# DIP2C (Disco interacting C), Bos taurus

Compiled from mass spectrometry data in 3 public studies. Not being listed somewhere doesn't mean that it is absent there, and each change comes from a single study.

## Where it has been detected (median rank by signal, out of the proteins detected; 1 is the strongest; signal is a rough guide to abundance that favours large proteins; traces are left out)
• kidney: rank 2300 of 5200 (1 study)
• arcuate nucleus: rank 2700 of 4300 (1 study)

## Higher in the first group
• conventional differentiation medium vs undifferentiated myoblasts in myoblast medium — primary bovine myoblast lines derived from skeletal muscle and expanded in culture — 1.6-fold (n=2)